## Caenorhabditis elegans dbn-1 – DreBriN 1/DreBriN-like (Where Drebrin is from Developmentally REgulated BRaIN protein) family homolog

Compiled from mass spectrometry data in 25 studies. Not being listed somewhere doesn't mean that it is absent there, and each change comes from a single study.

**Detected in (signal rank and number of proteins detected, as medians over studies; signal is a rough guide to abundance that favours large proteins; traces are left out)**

young adult [#1100 of 5200 (2 studies, 960 to 1300)]
embryo [#760 of 1900 (1 study)]
dauer larva [#1100 of 3100 (1 study)]
whole organism [#1400 of 4100 (6 studies, 870 to 1500)]
whole animal [#1600 of 4700 (4 studies, 1300 to 1700)]
whole body [#1700 of 5100 (5 studies, 1000 to 2400)]
larva [#1500 of 3300 (1 study)]
adult worm [#1300 of 2100 (1 study)]

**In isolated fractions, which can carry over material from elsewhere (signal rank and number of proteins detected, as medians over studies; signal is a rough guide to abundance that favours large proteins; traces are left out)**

whole-animal lysate, soluble fraction [#720 of 4000 (1 study)]

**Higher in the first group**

insoluble protein aggregates from Caenorhabditis elegans | day 6 vs day 0, wild type | 2-fold (n=3)

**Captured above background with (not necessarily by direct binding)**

streptavidin pull-downs from L4-stage Caenorhabditis elegans worms grown on OP50 with biotin at 25 C | MSTR-1::TurboID pull-down vs wild-type N2 (no TurboID) | quantified only in MSTR-1 TurboID (n=3)
streptavidin pull-downs from Caenorhabditis elegans worms | UFD-3 TurboID pull-down vs no TurboID control | 9.2-fold (n=3)
TurboID proximity-labelling pull-downs from adult Caenorhabditis elegans | TurboID::PRG-1 pull-down vs TurboID::PIE-1 3'UTR control | 3-fold (n=3)

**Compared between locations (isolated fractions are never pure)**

Caenorhabditis elegans | gonad vs intestine, tissue pooled from five worms | 3.3-fold lower (n=4)